**Cationic metabolite changes in Porphyromonas gingivalis exposed to curcumin**

Curcumin, the yellow polyphenol of turmeric, inhibits growth, biofilm formation and protease activity of the periodontal pathogen Porphyromonas gingivalis at low concentrations. Cells were grown anaerobically for 24 hours in tryptic soy broth with or without curcumin, both with 0.1% DMSO as vehicle. Intracellular cationic metabolites were then compared by capillary electrophoresis–mass spectrometry.

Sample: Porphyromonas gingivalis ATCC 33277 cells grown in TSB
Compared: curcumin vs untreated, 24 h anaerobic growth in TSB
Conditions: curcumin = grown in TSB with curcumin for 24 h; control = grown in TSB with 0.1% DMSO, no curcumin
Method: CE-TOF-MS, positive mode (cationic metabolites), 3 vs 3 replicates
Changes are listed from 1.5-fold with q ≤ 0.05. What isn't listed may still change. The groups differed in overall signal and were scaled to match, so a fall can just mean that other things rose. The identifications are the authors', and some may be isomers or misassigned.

Of 120 compounds tested, 7 were higher and 11 lower in “curcumin” than in “control”.

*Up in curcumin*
Kynurenine [6.2×, 3/3 agree]
beta-Alanyl-lysine [3.7×, 3/3 agree]
Arginine [3.2×, 3/3 agree]
Ile-Pro-Pro [3.1×, 3/3 agree]
Tryptophan [2.5×, 3/3 agree]
N-Formylkynurenine [2.5×, 3/3 agree]
4-Hydroxyquinoline [2.1×, 3/3 agree]

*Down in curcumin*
Thymidine [3.8×, 3/3 agree]
Pterin [3×, 3/3 agree]
Ornithine [2.4×, 3/3 agree]
Proline [1.8×, 3/3 agree]
4-Guanidinobutyric acid [1.7×, 3/3 agree]
NMN [1.7×, 3/3 agree]
Glutamic acid [1.6×, 3/3 agree]
Hypoxanthine [1.6×, 3/3 agree]
Nicotinic acid [1.6×, 3/3 agree]
Serine [1.6×, 3/3 agree]
Dimethylarginine [1.6×, 3/3 agree]

Several tryptophan-pathway metabolites rise together: tryptophan, N-formylkynurenine, kynurenine and 4-hydroxyquinoline. Among the decreases are arginine-derived ornithine and proline, along with thymidine, even though arginine itself goes up. Because curcumin slows growth of this species, some differences may reflect reduced growth rather than a specific target.